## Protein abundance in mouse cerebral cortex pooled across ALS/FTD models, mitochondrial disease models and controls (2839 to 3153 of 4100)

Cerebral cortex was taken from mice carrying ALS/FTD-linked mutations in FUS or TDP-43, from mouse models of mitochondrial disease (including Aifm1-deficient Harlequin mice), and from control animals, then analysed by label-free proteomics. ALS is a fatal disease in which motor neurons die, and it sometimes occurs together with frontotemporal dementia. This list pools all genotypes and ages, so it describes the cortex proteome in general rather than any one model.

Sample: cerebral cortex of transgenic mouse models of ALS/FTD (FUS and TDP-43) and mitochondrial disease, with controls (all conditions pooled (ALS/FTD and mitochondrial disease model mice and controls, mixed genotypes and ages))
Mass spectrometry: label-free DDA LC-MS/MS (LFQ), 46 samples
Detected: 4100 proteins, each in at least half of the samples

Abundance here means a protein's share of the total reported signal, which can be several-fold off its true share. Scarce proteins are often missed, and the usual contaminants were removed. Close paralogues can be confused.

Rank	Gene name	Accession	Protein name	Amount (ppm)	Seen in
2839	Nmt2	O70311	Glycylpeptide N-tetradecanoyltransferase 2	9.1	28/46
2840	Ssr1	Q9CY50	Translocon-associated protein subunit alpha	9.1	41/46
2841	Fntb	Q8K2I1	Protein farnesyltransferase subunit beta	9.1	34/46
2842	Agrn	A2ASQ1	Agrin	9.1	43/46
2843	Nudt9	Q8BVU5	ADP-ribose pyrophosphatase, mitochondrial	9.1	36/46
2844	Lsm2	O35900	U6 snRNA-associated Sm-like protein LSm2	9.1	34/46
2845	Pgbd5	D3YZI9	PiggyBac transposable element-derived protein 5	9	41/46
2846	Aamdc	Q8R0P4	Mth938 domain-containing protein	9	39/46
2847	Cacnb1	Q8R3Z5	Voltage-dependent L-type calcium channel subunit beta-1	9	35/46
2848	Cd34	Q64314	Hematopoietic progenitor cell antigen CD34	9	32/46
2849	Arhgef9	Q3UTH8	Rho guanine nucleotide exchange factor 9	9	40/46
2850	Fbxl15	Q91W61	F-box/LRR-repeat protein 15	9	34/46
2851	Cacng2	O88602	Voltage-dependent calcium channel gamma-2 subunit	9	37/46
2852	Stx4	P70452	Syntaxin-4	9	41/46
2853	Ttc1	Q91Z38	Tetratricopeptide repeat protein 1	9	43/46
2854	Ndufaf3	Q9JKL4	NADH dehydrogenase [ubiquinone] 1 alpha subcomplex assembly factor 3	9	43/46
2855	Plxnd1	Q3UH93	Plexin-D1	9	33/46
2856	Acap2	Q6ZQK5	Arf-GAP with coiled-coil, ANK repeat and PH domain-containing protein 2	8.9	42/46
2857	Actl6b	Q99MR0	Actin-like protein 6B	8.9	38/46
2858	Mcee	Q9D1I5	Methylmalonyl-CoA epimerase, mitochondrial	8.9	37/46
2859	Srp54	P14576	Signal recognition particle subunit SRP54	8.9	41/46
2860	Mindy1	Q76LS9	Ubiquitin carboxyl-terminal hydrolase MINDY-1	8.9	41/46
2861	Faim2	Q8K097	Protein lifeguard 2	8.9	37/46
2862	Aplp1	Q03157	Amyloid beta precursor like protein 1	8.9	39/46
2863	Slc30a1	Q60738	Proton-coupled zinc antiporter SLC30A1	8.9	35/46
2864	Papss1	Q60967	Bifunctional 3'-phosphoadenosine 5'-phosphosulfate synthase 1	8.9	44/46
2865	Gucy1a1	Q9ERL9	Guanylate cyclase soluble subunit alpha-1	8.9	37/46
2866	Cdip1	Q9DB75	Cell death-inducing p53-target protein 1	8.9	44/46
2867	Nup93	Q8BJ71	Nuclear pore complex protein Nup93	8.9	43/46
2868	Get4	Q9D1H7	Golgi to ER traffic protein 4 homolog	8.9	36/46
2869	Diaph1	O08808	Protein diaphanous homolog 1	8.9	39/46
2870	Bcat2	O35855	Branched-chain-amino-acid aminotransferase, mitochondrial	8.9	41/46
2871	Cnot1	Q6ZQ08	CCR4-NOT transcription complex subunit 1	8.9	37/46
2872	Col15a1	O35206	Collagen alpha-1(XV) chain	8.8	26/46
2873	Dgkh	D3YXJ0	Diacylglycerol kinase eta	8.8	31/46
2874	Nudt5	Q9JKX6	ADP-sugar pyrophosphatase	8.8	43/46
2875	Cbx5	Q61686	Chromobox protein homolog 5	8.8	38/46
2876	Rsu1	Q01730	Ras suppressor protein 1	8.8	41/46
2877	Ap3s2	Q8BSZ2	AP-3 complex subunit sigma-2	8.8	39/46
2878	Chmp7	Q8R1T1	Charged multivesicular body protein 7	8.8	39/46
2879	Slc2a13	Q3UHK1	Proton myo-inositol cotransporter	8.8	42/46
2880	Nova1	Q9JKN6	RNA-binding protein Nova-1	8.8	37/46
2881	Nisch	Q80TM9	Nischarin	8.7	45/46
2882	Wdr26	Q8C6G8	WD repeat-containing protein 26	8.7	39/46
2883	Elmo1	Q8BPU7	Engulfment and cell motility protein 1	8.7	45/46
2884	Plxna2	P70207	Plexin-A2	8.7	35/46
2885	RtcA	Q9D7H3	RNA 3'-terminal phosphate cyclase	8.7	38/46
2886	Tm9sf4	Q8BH24	Transmembrane 9 superfamily member 4	8.6	37/46
2887	Dhrs7b	Q99J47	Dehydrogenase/reductase SDR family member 7B	8.6	38/46
2888	Nap1l5	Q9JJF0	Nucleosome assembly protein 1-like 5	8.6	39/46
2889	Ptn	P63089	Pleiotrophin	8.6	35/46
2890	Trmt112	Q9DCG9	Multifunctional methyltransferase subunit TRM112-like protein	8.6	33/46
2891	Lgi2	Q8K4Z0	Leucine-rich repeat LGI family member 2	8.6	37/46
2892	Tmem43	Q9DBS1	Transmembrane protein 43	8.6	43/46
2893	Armc8	Q9DBR3	Armadillo repeat-containing protein 8	8.6	39/46
2894	Mix23	Q8R3Q6	Protein MIX23	8.6	38/46
2895	Arpin	Q9D0A3	Arpin	8.5	44/46
2896	Pbdc1	Q9D0B6	Protein PBDC1	8.5	39/46
2897	Kpna6	O35345	Importin subunit alpha-7	8.5	43/46
2898	S1pr1	O08530	Sphingosine 1-phosphate receptor 1	8.5	33/46
2899	Ephb2	P54763	Ephrin type-B receptor 2	8.5	36/46
2900	Sema7a	Q9QUR8	Semaphorin-7A	8.5	44/46
2901	Drg1	P32233	Developmentally-regulated GTP-binding protein 1	8.4	37/46
2902	Adck1	Q9D0L4	AarF domain-containing protein kinase 1	8.4	41/46
2903	Ostf1	Q62422	Osteoclast-stimulating factor 1	8.4	29/46
2904	Mcrip1	Q3UGS4	Mapk-regulated corepressor-interacting protein 1	8.4	37/46
2905	Spag9	Q58A65	C-Jun-amino-terminal kinase-interacting protein 4	8.4	45/46
2906	Coq6	Q8R1S0	Ubiquinone biosynthesis monooxygenase COQ6, mitochondrial	8.4	39/46
2907	Setdb1	O88974	Histone-lysine N-methyltransferase SETDB1	8.4	31/46
2908	Cyp51a1	Q8K0C4	Lanosterol 14-alpha demethylase	8.4	42/46
2909	Adcy5	P84309	Adenylate cyclase type 5	8.4	39/46
2910	Uap1l1	Q3TW96	UDP-N-acetylhexosamine pyrophosphorylase-like protein 1	8.3	41/46
2911	Sec24b	Q80ZX0	SEC24 homolog B, COPII coat complex component	8.3	39/46
2912	Spata16	Q8C636	Spermatogenesis-associated protein 16	8.3	28/46
2913	Ap1s1	P61967	AP-1 complex subunit sigma-1A	8.3	37/46
2914	Mpdu1	Q9R0Q9	Mannose-P-dolichol utilization defect 1 protein	8.3	40/46
2915	Reep1	Q8BGH4	Receptor expression-enhancing protein 1	8.3	44/46
2916	Psd	Q5DTT2	PH and SEC7 domain-containing protein 1	8.3	37/46
2917	Ocrl	Q6NVF0	Inositol polyphosphate 5-phosphatase OCRL	8.3	39/46
2918	Ghitm	Q91VC9	Growth hormone-inducible transmembrane protein	8.2	36/46
2919	Plppr3	Q7TPB0	Phospholipid phosphatase-related protein type 3	8.2	41/46
2920	Bcam	Q9R069	Basal cell adhesion molecule	8.2	41/46
2921	Stx16	Q8BVI5	Syntaxin-16	8.2	38/46
2922	Ube3c	Q80U95	Ubiquitin-protein ligase E3C	8.2	42/46
2923	Ralb	Q9JIW9	Ras-related protein Ral-B	8.2	41/46
2924	Ptprn	Q60673	Receptor-type tyrosine-protein phosphatase-like N	8.2	42/46
2925	Crbn	Q8C7D2	Protein cereblon	8.2	33/46
2926	Dsg4	Q7TMD7	Desmoglein-4	8.2	24/46
2927	Itgb8	Q0VBD0	Integrin beta-8	8.2	39/46
2928	Rnf126	Q91YL2	E3 ubiquitin-protein ligase RNF126	8.2	33/46
2929	Nrip2	Q9JHR9	Nuclear receptor-interacting protein 2	8.1	39/46
2930	Neo1	P97798	Neogenin	8.1	44/46
2931	Spcs2	Q9CYN2	Signal peptidase complex subunit 2	8.1	38/46
2932	Zyx	Q62523	Zyxin	8.1	44/46
2933	Kyat3	Q71RI9	Kynurenine--oxoglutarate transaminase 3	8.1	40/46
2934	Chchd4	Q8VEA4	Mitochondrial intermembrane space import and assembly protein 40	8.1	38/46
2935	Kmt2d	Q6PDK2	Histone-lysine N-methyltransferase 2D	8.1	39/46
2936	Akt1	P31750	RAC-alpha serine/threonine-protein kinase	8.1	45/46
2937	Srsf10	Q9R0U0	Serine/arginine-rich splicing factor 10	8	38/46
2938	Ggps1	Q9WTN0	Geranylgeranyl pyrophosphate synthase	8	41/46
2939	Ppp1r11	Q8K1L5	E3 ubiquitin-protein ligase PPP1R11	8	40/46
2940	Emb	P21995	Embigin	8	43/46
2941	Luzp1	Q8R4U7	Leucine zipper protein 1	8	40/46
2942	Grm1	P97772	Metabotropic glutamate receptor 1	8	39/46
2943	Csnk1d	Q9DC28	Casein kinase I isoform delta	8	34/46
2944	Timm10b	Q9WV96	Mitochondrial import inner membrane translocase subunit Tim10 B	8	39/46
2945	Inpp5f	Q8CDA1	Phosphatidylinositide phosphatase SAC2	8	32/46
2946	Nudcd2	Q9CQ48	NudC domain-containing protein 2	7.9	46/46
2947	Ptpmt1	Q66GT5	Phosphatidylglycerophosphatase and protein-tyrosine phosphatase 1	7.9	40/46
2948	Sgpl1	Q8R0X7	Sphingosine-1-phosphate lyase 1	7.9	42/46
2949	Gc	P21614	Vitamin D-binding protein	7.9	43/46
2950	S100a16	Q9D708	Protein S100-A16	7.9	41/46
2951	Sqor	Q9R112	Sulfide:quinone oxidoreductase, mitochondrial	7.9	40/46
2952	Ctsl	P06797	Procathepsin L	7.9	41/46
2953	Rundc3a	O08576	RUN domain-containing protein 3A	7.8	35/46
2954	Abcb8	Q9CXJ4	Mitochondrial potassium channel ATP-binding subunit	7.8	45/46
2955	Cr1l	Q64735	Complement component receptor 1-like protein	7.8	42/46
2956	Spryd4	Q91WK1	SPRY domain-containing protein 4	7.8	42/46
2957	Pitpnb	P53811	Phosphatidylinositol transfer protein beta isoform	7.8	41/46
2958	Stat3	P42227	Signal transducer and activator of transcription 3	7.8	41/46
2959	Dctn6	Q9WUB4	Dynactin subunit 6	7.8	44/46
2960	Uqcc2	Q9CQY6	Ubiquinol-cytochrome c reductase complex assembly factor 2	7.8	41/46
2961	Dkc1	Q9ESX5	H/ACA ribonucleoprotein complex subunit DKC1	7.8	43/46
2962	Fabp4	P04117	Fatty acid-binding protein, adipocyte	7.8	28/46
2963	Inf2	Q0GNC1	Inverted formin-2	7.8	33/46
2964	Sparc	P07214	SPARC	7.8	26/46
2965	Pts	Q9R1Z7	6-pyruvoyl tetrahydrobiopterin synthase	7.8	34/46
2966	Slc38a1	Q8K2P7	Sodium-coupled neutral amino acid symporter 1	7.8	35/46
2967	Adgrb3	Q80ZF8	Adhesion G protein-coupled receptor B3	7.8	29/46
2968	Kcnab3	P97382	Voltage-gated potassium channel subunit beta-3	7.7	34/46
2969	Trappc10	Q3TLI0	Trafficking protein particle complex subunit 10	7.7	33/46
2970	Hsd11b1	P50172	11-beta-hydroxysteroid dehydrogenase 1	7.7	39/46
2971	Vps25	Q9CQ80	Vacuolar protein-sorting-associated protein 25	7.7	39/46
2972	Elp3	Q9CZX0	Elongator complex protein 3	7.7	35/46
2973	Gmpr2	Q99L27	GMP reductase 2	7.7	42/46
2974	Preb	Q9WUQ2	Guanine nucleotide-exchange factor SEC12	7.7	35/46
2975	Ptcd3	Q14C51	Small ribosomal subunit protein mS39	7.6	38/46
2976	Oxsm	Q9D404	3-oxoacyl-[acyl-carrier-protein] synthase, mitochondrial	7.6	38/46
2977	Nos1	Q9Z0J4	Nitric oxide synthase 1	7.6	42/46
2978	Sorl1	O88307	Sortilin-related receptor	7.6	36/46
2979	Fn3k	Q9ER35	Fructosamine-3-kinase	7.6	40/46
2980	Celf4	Q7TSY6	CUGBP Elav-like family member 4	7.6	33/46
2981	Mug1/Mug2	P28665	Murinoglobulin-1	7.6	42/46
2982	Tcerg1	Q8CGF7	Transcription elongation regulator 1	7.6	36/46
2983	Zw10	O54692	Centromere/kinetochore protein zw10 homolog	7.6	35/46
2984	Dgki	D3YWQ0	Diacylglycerol kinase iota	7.6	38/46
2985	Igsf21	Q7TNR6	Immunoglobulin superfamily member 21	7.6	34/46
2986	Camsap3	Q80VC9	Calmodulin-regulated spectrin-associated protein 3	7.6	43/46
2987	Abcb1a	P21447	ATP-dependent translocase ABCB1	7.6	41/46
2988	Naga	Q9QWR8	Alpha-N-acetylgalactosaminidase	7.6	41/46
2989	Znf326	O88291	DBIRD complex subunit ZNF326	7.6	42/46
2990	Mvk	Q9R008	Mevalonate kinase	7.6	40/46
2991	Pip4p1	Q3TWL2	Type 1 phosphatidylinositol 4,5-bisphosphate 4-phosphatase	7.6	41/46
2992	Slc7a10	P63115	Asc-type amino acid transporter 1	7.6	36/46
2993	Gbe1	Q9D6Y9	1,4-alpha-glucan-branching enzyme	7.5	40/46
2994	Atp13a1	Q9EPE9	Endoplasmic reticulum transmembrane helix translocase	7.5	43/46
2995	Hcfc1	Q61191	Host cell factor 1	7.5	44/46
2996	Arhgap5	P97393	Rho GTPase-activating protein 5	7.5	40/46
2997	Rgs20	Q9QZB1	Regulator of G-protein signaling 20	7.5	31/46
2998	Cdc42se2	Q8BGH7	CDC42 small effector protein 2	7.5	33/46
2999	Clec2l	P0C7M9	C-type lectin domain family 2 member L	7.5	39/46
3000	Pcdh9	A0A0A6YY09	Protocadherin 9	7.5	42/46
3001	Drp2	Q05AA6	Dystrophin-related protein 2	7.4	44/46
3002	Col6a3	J3QQ16	Collagen, type VI, alpha 3	7.4	37/46
3003	Lrsam1	Q80ZI6	E3 ubiquitin-protein ligase LRSAM1	7.4	38/46
3004	Tacc1	Q6Y685	Transforming acidic coiled-coil-containing protein 1	7.4	40/46
3005	Tango2	P54797	Transport and Golgi organization 2 homolog	7.4	40/46
3006	Itm2b	O89051	Integral membrane protein 2B	7.4	45/46
3007	Eml4	Q3UMY5	Echinoderm microtubule-associated protein-like 4	7.4	40/46
3008	Ptpn5	P54830	Tyrosine-protein phosphatase non-receptor type 5	7.4	28/46
3009	Nacad	Q5SWP3	NAC-alpha domain-containing protein 1	7.4	33/46
3010	S100b	P50114	Protein S100-B	7.4	23/46
3011	Tars2	Q3UQ84	Threonine--tRNA ligase, mitochondrial	7.4	31/46
3012	Ilk	O55222	Scaffold protein ILK	7.4	45/46
3013	Slc23a2	Q9EPR4	Solute carrier family 23 member 2	7.4	36/46
3014	Gfod1	Q3UHD2	Glucose-fructose oxidoreductase domain-containing protein 1	7.4	44/46
3015	Phf5a	P83870	PHD finger-like domain-containing protein 5A	7.4	42/46
3016	Znrd2	P56873	Protein ZNRD2	7.4	33/46
3017	Lsm12	Q9D0R8	Protein LSM12	7.4	44/46
3018	Myh11	O08638	Myosin-11	7.3	37/46
3019	Katnal1	Q8K0T4	Katanin p60 ATPase-containing subunit A-like 1	7.3	43/46
3020	Wipf2	Q6PEV3	WAS/WASL-interacting protein family member 2	7.3	38/46
3021	Pcbd2	Q9CZL5	Pterin-4-alpha-carbinolamine dehydratase 2	7.3	42/46
3022	Bcr	Q6PAJ1	Breakpoint cluster region protein	7.3	38/46
3023	Mob2	Q8VI63	MOB kinase activator 2	7.3	40/46
3024	Daam1	Q8BPM0	Disheveled-associated activator of morphogenesis 1	7.3	40/46
3025	Becn1	O88597	Beclin-1	7.3	37/46
3026	Cluh	Q5SW19	Clustered mitochondria protein homolog	7.3	43/46
3027	Scg5	P12961	Neuroendocrine protein 7B2	7.3	44/46
3028	Sacs	Q9JLC8	Sacsin	7.3	42/46
3029	Glrb	P48168	Glycine receptor subunit beta	7.3	23/46
3030	Nrbp1	Q99J45	Nuclear receptor-binding protein	7.3	40/46
3031	Endog	O08600	Endonuclease G, mitochondrial	7.2	42/46
3032	Ddx23	D3Z0M9	Probable ATP-dependent RNA helicase DDX23	7.2	36/46
3033	Mtmr2	Q9Z2D1	Phosphatidylinositol-3,5-bisphosphate 3-phosphatase MTMR2	7.2	40/46
3034	Rab2b	P59279	Ras-related protein Rab-2B	7.2	37/46
3035	Ebp	P70245	3-beta-hydroxysteroid-Delta(8),Delta(7)-isomerase	7.2	38/46
3036	Cpox	P36552	Oxygen-dependent coproporphyrinogen-III oxidase, mitochondrial	7.2	37/46
3037	Dmwd	Q08274	Dystrophia myotonica WD repeat-containing protein	7.2	33/46
3038	Stk38l	Q7TSE6	Serine/threonine-protein kinase 38-like	7.2	34/46
3039	Aida	Q8C4Q6	Axin interactor, dorsalization-associated protein	7.2	31/46
3040	Maip1	Q8BHE8	m-AAA protease-interacting protein 1, mitochondrial	7.2	32/46
3041	Msi2	Q920Q6	RNA-binding protein Musashi homolog 2	7.1	38/46
3042	Wdfy3	Q6VNB8	WD repeat and FYVE domain-containing protein 3	7.1	37/46
3043	Sec61g	P60060	Protein transport protein Sec61 subunit gamma	7.1	38/46
3044	Neto2	Q8BNJ6	Neuropilin and tolloid-like protein 2	7.1	25/46
3045	Ppm1g	Q61074	Protein phosphatase 1G	7.1	41/46
3046	Ddi2	A2ADY9	Protein DDI1 homolog 2	7.1	41/46
3047	Sec62	Q8BU14	Translocation protein SEC62	7.1	40/46
3048	Gfer	P56213	FAD-linked sulfhydryl oxidase ALR	7.1	39/46
3049	Evi5l	H3BL92	Ecotropic viral integration site 5 like	7.1	40/46
3050	Fam171a2	A2A699	Protein FAM171A2	7.1	33/46
3051	Commd3	Q63829	COMM domain-containing protein 3	7.1	40/46
3052	Gab1	Q9QYY0	GRB2-associated-binding protein 1	7.1	28/46
3053	Dtymk	P97930	Thymidylate kinase	7.1	41/46
3054	Pkia	P63248	cAMP-dependent protein kinase inhibitor alpha	7.1	41/46
3055	Rgs14	P97492	Regulator of G-protein signaling 14	7	30/46
3056	Wnk1	P83741	Serine/threonine-protein kinase WNK1	7	43/46
3057	Gba2	Q69ZF3	Non-lysosomal glucosylceramidase	7	36/46
3058	Acin1	Q9JIX8	Apoptotic chromatin condensation inducer in the nucleus	7	39/46
3059	Pptc7	Q6NVE9	Protein phosphatase PTC7 homolog	7	42/46
3060	Rmnd1	Q8CI78	Required for meiotic nuclear division protein 1 homolog	7	36/46
3061	Zranb2	Q9R020	Zinc finger Ran-binding domain-containing protein 2	7	36/46
3062	Dpm1	O70152	Dolichol-phosphate mannosyltransferase subunit 1	7	33/46
3063	Sardh	Q99LB7	Sarcosine dehydrogenase, mitochondrial	7	36/46
3064	Atat1	Q8K341	Alpha-tubulin N-acetyltransferase 1	7	39/46
3065	Chmp1a	Q921W0	Charged multivesicular body protein 1a	7	43/46
3066	Adh1	P00329	Alcohol dehydrogenase 1	7	30/46
3067	Mdp1	Q9D967	Magnesium-dependent phosphatase 1	7	30/46
3068	Ncbp1	Q3UYV9	Nuclear cap-binding protein subunit 1	7	34/46
3069	Hecw2	Q6I6G8	E3 ubiquitin-protein ligase HECW2	6.9	36/46
3070	Asph	Q8BSY0	Aspartyl/asparaginyl beta-hydroxylase	6.9	37/46
3071	Ptrh2	Q8R2Y8	Peptidyl-tRNA hydrolase 2, mitochondrial	6.9	40/46
3072	Armt1	A6H630	Damage-control phosphatase ARMT1	6.9	43/46
3073	Col1a1	P11087	Collagen alpha-1(I) chain	6.9	29/46
3074	Hdac11	Q91WA3	Histone deacetylase 11	6.9	35/46
3075	Tamm41	Q3TUH1	Phosphatidate cytidylyltransferase, mitochondrial	6.9	33/46
3076	Q8C3W1	Q8C3W1	Uncharacterized protein C1orf198 homolog	6.9	41/46
3077	Sdc3	Q64519	Syndecan-3	6.9	29/46
3078	Nasp	Q99MD9	Nuclear autoantigenic sperm protein	6.9	38/46
3079	Tmed4	Q8R1V4	Transmembrane emp24 domain-containing protein 4	6.9	39/46
3080	Prickle2	Q80Y24	Prickle-like protein 2	6.9	33/46
3081	Ccdc22	Q9JIG7	Coiled-coil domain-containing protein 22	6.9	39/46
3082	Mtmr7	Q9Z2C9	Phosphatidylinositol-3-phosphate phosphatase MTMR7	6.8	38/46
3083	Pgm2	Q7TSV4	Phosphopentomutase	6.8	40/46
3084	Serpinb9	O08797	Leukocyte elastase inhibitor	6.8	40/46
3085	Aprt	P08030	Adenine phosphoribosyltransferase	6.8	35/46
3086	Extl2	Q9ES89	Exostosin-like 2	6.8	33/46
3087	Evl	P70429	Ena/VASP-like protein	6.8	38/46
3088	Apba2	P98084	Amyloid-beta A4 precursor protein-binding family A member 2	6.8	34/46
3089	Glyr1	Q922P9	Cytokine-like nuclear factor N-PAC	6.8	41/46
3090	Ranbp2	Q9ERU9	E3 SUMO-protein ligase RanBP2	6.8	38/46
3091	Elp2	Q91WG4	Elongator complex protein 2	6.8	35/46
3092	Smyd5	Q3TYX3	Protein-lysine N-trimethyltransferase SMYD5	6.8	45/46
3093	Ric8a	Q3TIR3	Chaperone Ric-8A	6.7	40/46
3094	Mvp	Q9EQK5	Major vault protein	6.7	32/46
3095	Abracl	Q4KML4	Costars family protein ABRACL	6.7	30/46
3096	Tmem132b	F7BAB2	Transmembrane protein 132B	6.7	28/46
3097	Mocs3	A2BDX3	Adenylyltransferase and sulfurtransferase MOCS3	6.7	36/46
3098	Nucks1	Q80XU3	Nuclear ubiquitous casein and cyclin-dependent kinase substrate 1	6.7	38/46
3099	Stard10	Q9JMD3	START domain-containing protein 10	6.7	36/46
3100	Vkorc1l1	Q6TEK5	Vitamin K epoxide reductase complex subunit 1-like protein 1	6.7	35/46
3101	Bax	Q07813	Apoptosis regulator BAX	6.7	36/46
3102	Aqp1	Q02013	Aquaporin-1	6.7	32/46
3103	Prrt1	O35449	Proline-rich transmembrane protein 1	6.7	36/46
3104	Kyat1	Q8BTY1	Kynurenine--oxoglutarate transaminase 1	6.7	35/46
3105	Slirp	Q9D8T7	SRA stem-loop-interacting RNA-binding protein, mitochondrial	6.7	30/46
3106	Dock9	Q8BIK4	Dedicator of cytokinesis protein 9	6.6	42/46
3107	Kcnip4	Q6PHZ8	Kv channel-interacting protein 4	6.6	44/46
3108	Jpt2	Q6PGH2	Jupiter microtubule associated homolog 2	6.6	26/46
3109	Coq3	Q8BMS4	Ubiquinone biosynthesis O-methyltransferase, mitochondrial	6.6	32/46
3110	Tnc	Q80YX1	Tenascin	6.6	42/46
3111	Edf1	Q9JMG1	Endothelial differentiation-related factor 1	6.6	41/46
3112	Atp2a1	Q8R429	Sarcoplasmic/endoplasmic reticulum calcium ATPase 1	6.6	38/46
3113	Xpot	Q9CRT8	Exportin-T	6.6	34/46
3114	Ube4b	Q9ES00	Ubiquitin conjugation factor E4 B	6.6	43/46
3115	Cul4a	Q3TCH7	Cullin-4A	6.6	39/46
3116	Taok2	Q6ZQ29	Serine/threonine-protein kinase TAO2	6.6	40/46
3117	Chchd10	Q7TNL9	Coiled-coil-helix-coiled-coil-helix domain containing 10	6.6	35/46
3118	Hdhd3	Q9CYW4	Haloacid dehalogenase-like hydrolase domain-containing protein 3	6.6	41/46
3119	Pcsk2	P21661	Neuroendocrine convertase 2	6.6	35/46
3120	Bzw2	Q91VK1	eIF5-mimic protein 1	6.6	44/46
3121	Atxn2	O70305	Ataxin-2	6.6	37/46
3122	Tmem47	Q9JJG6	Transmembrane protein 47	6.6	41/46
3123	Babam2	Q8K3W0	BRISC and BRCA1-A complex member 2	6.6	38/46
3124	Tcp11l1	Q8BTG3	T-complex protein 11-like protein 1	6.6	40/46
3125	Sephs1	Q8BH69	Selenide, water dikinase 1	6.5	39/46
3126	Flii	Q9JJ28	Protein flightless-1 homolog	6.5	41/46
3127	Rab11fip2	G3XA57	Rab11 family-interacting protein 2	6.5	29/46
3128	Ankmy2	Q3TPE9	Ankyrin repeat and MYND domain-containing protein 2	6.5	40/46
3129	Kif13b	E9Q4K7	Kinesin-like protein	6.5	24/46
3130	Smc1a	Q9CU62	Structural maintenance of chromosomes protein 1A	6.5	39/46
3131	Bckdhb	Q6P3A8	2-oxoisovalerate dehydrogenase subunit beta, mitochondrial	6.5	38/46
3132	Itfg1	Q99KW9	T-cell immunomodulatory protein	6.5	36/46
3133	Rnf7	Q9WTZ1	RING-box protein 2	6.5	34/46
3134	Mlycd	Q99J39	Malonyl-CoA decarboxylase, mitochondrial	6.5	36/46
3135	Carm1	Q9WVG6	Histone-arginine methyltransferase CARM1	6.5	34/46
3136	Diaph2	O70566	Protein diaphanous homolog 2	6.5	33/46
3137	Dzank1	Q8C008	Double zinc ribbon and ankyrin repeat-containing protein 1	6.4	42/46
3138	Csk	P41241	Tyrosine-protein kinase CSK	6.4	43/46
3139	Mogs	Q80UM7	Mannosyl-oligosaccharide glucosidase	6.4	36/46
3140	Ccdc127	Q3TC33	Coiled-coil domain-containing protein 127	6.4	39/46
3141	Numb	Q9QZS3	Protein numb homolog	6.4	29/46
3142	Pcdhgc5	Q91XW9	Protocadherin gamma-C5	6.4	30/46
3143	Tapt1	Q4VBD2	Transmembrane anterior posterior transformation protein 1	6.4	40/46
3144	Ndel1	Q9ERR1	Nuclear distribution protein nudE-like 1	6.4	39/46
3145	Copz1	P61924	Coatomer subunit zeta-1	6.4	45/46
3146	Cmc1	Q9CPZ8	COX assembly mitochondrial protein homolog	6.4	44/46
3147	Trip12	G5E870	E3 ubiquitin-protein ligase TRIP12	6.4	32/46
3148	Cad	B2RQC6	Multifunctional protein CAD	6.4	45/46
3149	Mcat	Q8R3F5	Malonyl-CoA-acyl carrier protein transacylase, mitochondrial	6.3	43/46
3150	Ndufv3	Q3U422	NADH:ubiquinone oxidoreductase core subunit V3	6.3	39/46
3151	Arhgap21	Q6DFV3	Rho GTPase-activating protein 21	6.3	40/46
3152	Iah1	Q9DB29	Isoamyl acetate-hydrolyzing esterase 1 homolog	6.3	35/46
3153	Nat8l	Q3UGX3	N-acetylaspartate synthetase	6.3	36/46